# Pex11ab – Peroxin 11 in Drosophila melanogaster

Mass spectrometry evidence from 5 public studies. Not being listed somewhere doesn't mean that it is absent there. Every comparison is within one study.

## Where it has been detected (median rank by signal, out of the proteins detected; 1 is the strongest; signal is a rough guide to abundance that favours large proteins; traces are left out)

prepupa — rank 2900 of 6900 (1 study)
larva — rank 2600 of 5100 (2 studies, 2200 to 3000)

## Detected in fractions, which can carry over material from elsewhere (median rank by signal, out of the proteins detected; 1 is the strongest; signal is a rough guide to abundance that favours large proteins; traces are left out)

S2 cells, lipid droplets — rank 520 of 4100 (1 study)

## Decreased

P. entomophila infection (16 h) vs uninfected, in dissected guts of adult female Drosophila melanogaster: 2× (n=5)

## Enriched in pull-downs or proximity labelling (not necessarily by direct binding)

active TurboID-Rab2 Q65L vs inactive TurboID-Rab2 S20N, in streptavidin pull-downs of biotinylated proteins from flies with pan-neuronal expression of TurboID-Rab2: quantified only in Rab2 Q65L active (n=4)